## Glycine max LOC100808939 Acetate--CoA ligase

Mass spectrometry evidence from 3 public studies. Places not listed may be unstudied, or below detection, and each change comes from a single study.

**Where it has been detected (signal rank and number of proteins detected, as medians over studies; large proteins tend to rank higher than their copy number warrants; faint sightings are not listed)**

leaf  #840 of 4500 (2 studies, 800 to 880)

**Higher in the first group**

roots including hypocotyl of 4-day-old soybean seedlings, cultivar Enrei; flooding (2 days) vs non-flooded, in wild type: quantified only in WT flooded (n=3)
roots including hypocotyl of 4-day-old soybean seedlings, flooding-tolerant mutant line; flooding (2 days) vs non-flooded, in mutant line: 4.9x (n=3)